**Homo sapiens SLC35A3 (UDP-N-acetylglucosamine transporter)**

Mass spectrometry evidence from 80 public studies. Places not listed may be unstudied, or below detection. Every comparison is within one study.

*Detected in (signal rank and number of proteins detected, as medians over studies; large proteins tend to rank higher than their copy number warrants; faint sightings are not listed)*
- HEK293T cells (Homo sapiens with Severe acute respiratory syndrome coronavirus 2) | no. 1600 of 5200 (1 study)
- intestinal organoid monolayers (Homo sapiens with microbial community) | no. 1800 of 6300 (1 study)
- valve interstitial cells | no. 2300 of 7600 (1 study)
- OV231 cells | no. 2700 of 7200 (1 study)
- hepatocytes | no. 2200 of 4500 (5 studies, 1900 to 2400)
- OVCAR-3 cells | no. 2900 of 7300 (1 study)
- KM12 cells | no. 3000 of 6700 (1 study)
- liver | no. 2800 of 5200 (8 studies, middle half 1900 to 3700)
- PEO1 cells | no. 3200 of 6300 (1 study)
- induced hepatocytes | no. 3200 of 5900 (1 study)
- liver spheroids | no. 3300 of 5900 (1 study)
- primary hepatocytes | no. 3200 of 5400 (2 studies, 3100 to 3300)
- KYSE-270 cells | no. 4000 of 8300 (1 study)
- thoracic aorta | no. 3700 of 6800 (1 study)
- HAP1 cells | no. 4600 of 8900 (2 studies, 3400 to 5700)
- PC-3 cells | no. 4100 of 7200 (2 studies, 4000 to 4200)
- peripheral blood mononuclear cells | no. 3800 of 6300 (1 study)
- jejunal enterocytes | no. 3900 of 6200 (1 study)
- MDA-MB-468 cells | no. 3800 of 5600 (1 study)
- OV81.2 cells | no. 4300 of 7200 (1 study)
- HPAC cells | no. 4000 of 6100 (1 study)
- MDA-MB-231 cells | no. 5000 of 9500 (2 studies, 4900 to 5000)
- EBC-1 cells | no. 4300 of 7100 (1 study)
- enteroids | no. 4100 of 6300 (1 study)
- HT-29 cells | no. 4200 of 6700 (2 studies, 1600 to 6800)
- peripheral blood leukemia cells | no. 3900 of 5600 (1 study)
- gastric cancer cell lines | no. 4600 of 7500 (1 study)
- hepatic stellate cells | no. 4200 of 6400 (1 study)
- HEK293 cells | no. 4900 of 8400 (4 studies, 4800 to 6400)
- Huh7 cells | no. 5000 of 8600 (2 studies, 3900 to 6100)
- VCaP cells | no. 4600 of 7100 (1 study)
- BT-20 cells | no. 4900 of 8100 (1 study)
- BT-474 cells | no. 4800 of 7700 (2 studies, 3100 to 6500)
- AsPC-1 cells | no. 4500 of 6700 (1 study)
- LS1034 cells | no. 4900 of 7900 (1 study)
- osteoblasts | no. 4700 of 7100 (1 study)
- ovarian tumor | no. 5300 of 8900 (1 study)
- colon organoids | no. 5000 of 7400 (1 study)
- T-REx-293 cells | no. 5600 of 8900 (1 study)
- SW480 cells | no. 5500 of 8500 (1 study)
- A549 cells | no. 5500 of 8300 (2 studies, 4500 to 6400)
- colorectal tumor | no. 6600 of 10000 (1 study)
- prostate cancer cells | no. 6600 of 9600 (1 study)

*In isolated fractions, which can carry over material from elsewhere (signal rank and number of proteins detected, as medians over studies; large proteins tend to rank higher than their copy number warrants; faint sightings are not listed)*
- SK-N-AS cells, plasma membrane | no. 630 of 4400 (1 study)
- A549 cells, late endosomes (Homo sapiens with Influenza A virus) | no. 2000 of 7200 (1 study)

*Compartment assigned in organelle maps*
- endoplasmic reticulum lumen (UniProt gives Golgi) | HEK293 cells
- Golgi apparatus | U2OS cells

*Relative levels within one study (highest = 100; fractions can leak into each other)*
- stomach cancer cell lines 100, thyroid cancer cells 80, large intestine cancer cell lines 77, ovary cancer cell lines 76, down to skin cancer cell lines 31
- HCC1419 cells 100, HCC38 cells 38, BT-20 cells 36, MCF7 cells 32, down to T47D cells 25
- KYSE-270 cells 100, COR-L24 cells 29, SU.86.86 cells 26
- fractions of MDA-MB-231 cells: motile vesicles 100, large extracellular vesicles 74, blebbisomes 30, small extracellular vesicles 8

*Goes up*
- differentiated cells vs stem cells [differentiated epithelial cells of human colon organoids grown in vitro vs stem cells of human colon organoids grown in vitro]: 3.2-fold (n=3)
- goblet cells vs stem cells [goblet cells of human colon organoids grown in vitro vs stem cells of human colon organoids grown in vitro]: 2.1-fold (n=3)
- CB039 (24 h) vs DMSO [human HCT-116 colon cancer cells]: 1.5-fold (n=4)
- indisulam (24 h) vs DMSO [human HCT116 cells]: 2.3-fold (n=6)
- 10 µM DUBTAC A1 (48 h) vs DMSO [human Huh7 cells]: 1.8-fold (n=3)
- induced hepatocytes vs iPSCs, both control [induced hepatocytes differentiated from human iPSCs in culture vs human induced pluripotent stem cells]: quantified only in iHep control (n=5)
- day 17 of differentiation vs day 0 [human induced pluripotent stem cells differentiated into keratinocytes in culture]: 2-fold (n=5)
- day 7 of differentiation vs day 0 iPSCs [human Ff-I01 iPSCs differentiated into hepatocyte-like cells in 2D culture]: 4.7-fold (n=3)
- day 9 of differentiation vs day 0 iPSCs [human Ff-I01 iPSCs differentiated into hepatocyte-like cells in 2D culture]: 2.6-fold (n=3)
- day 11 of differentiation vs day 0 iPSCs [human Ff-I01 iPSCs differentiated into hepatocyte-like cells in 2D culture]: 3.2-fold (n=3)
- day 13 of differentiation vs day 0 iPSCs [human Ff-I01 iPSCs differentiated into hepatocyte-like cells in 2D culture]: 3.5-fold (n=3)
- day 17 of differentiation vs day 0 iPSCs [human Ff-I01 iPSCs differentiated into hepatocyte-like cells in 2D culture]: 2.7-fold (n=2)
- basal-out suspension culture vs Matrigel culture, both in differentiation medium for 6 days [human jejunal enteroids derived from adult stem cells]: 3.1-fold (n=4)
- apical-out suspension culture vs Matrigel culture, both in differentiation medium for 6 days [human jejunal enteroids derived from adult stem cells]: 3.9-fold (n=4)
- ATP6V1E1 knockdown vs non-targeting control [lysosomes isolated by Lyso-IP from human K562 CRISPRi cells (total lysosomal extract)]: 2.1-fold (n=3)
- LNCaP prostate cancer cells vs benign RWPE-1 cells, both in MEM [human LNCaP prostate cancer cells vs human RWPE-1 benign prostate epithelial cells]: 1.7-fold (n=3)
- compound T (48 h) vs DMSO [human LNCaP cells]: 3.3-fold (n=3)
- long-term estrogen-deprived (LTED) cells in their own estrogen-free medium vs parental cells in normal medium [human MCF7 breast cancer cells]: 1.5-fold (n=3)
- ONECUT2 induction with doxycycline vs uninduced [human NCI-H510 small cell lung cancer cells with doxycycline-inducible ONECUT2]: 3.2-fold (n=4)
- PC3 prostate cancer cells vs benign RWPE-1 cells, both in MEM [human PC3 prostate cancer cells vs human RWPE-1 benign prostate epithelial cells]: 2.2-fold (n=3)
- 10 µM TBBPA vs DMSO (8 days) [in vitro differentiated human SGBS adipocytes]: 2.3-fold (n=4)
- 10 µM TCBPA vs DMSO (8 days) [in vitro differentiated human SGBS adipocytes]: 1.6-fold (n=4)
- differentiation for 10 days vs undifferentiated, wild type [human SH-SY5Y neuroblastoma cells]: 2-fold (n=3)

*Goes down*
- iPSC 201B7 vs parental dermal fibroblasts [human induced pluripotent stem cells 201B7 vs human dermal fibroblasts HDF1388 in culture]: 2.9-fold (n=3)
- hepatocellular carcinoma tumor vs adjacent non-tumor tissue [liver tissue from patients with hepatocellular carcinoma]: 1.6-fold (n=124)

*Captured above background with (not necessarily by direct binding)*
- wild-type envelope pull-down vs control pull-down [anti-FLAG pull-downs from human HaCaT keratinocytes expressing FLAG-tagged dengue virus envelope protein]: quantified only in HaCaT WT E (n=3)
- E273T envelope pull-down vs control pull-down [anti-FLAG pull-downs from human HaCaT keratinocytes expressing FLAG-tagged dengue virus envelope protein]: quantified only in HaCaT E273T (n=3)
- 673A-Ald probe pull-down vs DMSO no-probe control [streptavidin pull-downs from human cells with doxycycline-induced NRAS Q61R expression after 14 days of senescence induction]: quantified only in 673A-Ald probe (n=4)

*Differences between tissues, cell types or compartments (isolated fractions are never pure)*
- late vs early endosomes, infected without amphotericin B [Homo sapiens A549 cells]: 1.7-fold higher (n=3)
- density fraction 7 (mitochondria-enriched EVs) vs fraction 4 (endo-lysosomal-enriched EVs) [extracellular vesicles isolated by density gradient from postmortem brain tissue of individuals with Alzheimer's disease]: 1.8-fold higher (n=8)
- membrane/organelle fraction vs cytosol, resting cells [Homo sapiens CD4+ T cells]: 3.9-fold higher (n=3)
- hepatic stellate cells vs hepatocytes [Homo sapiens]: 6.7-fold lower (n=3)
- liver sinusoidal endothelial cells vs hepatocytes [Homo sapiens]: 15-fold lower (n=3)
- MoVes vs small EVs [extracellular vesicles from human MDA-MB-231 breast cancer cells]: 12-fold higher (n=3)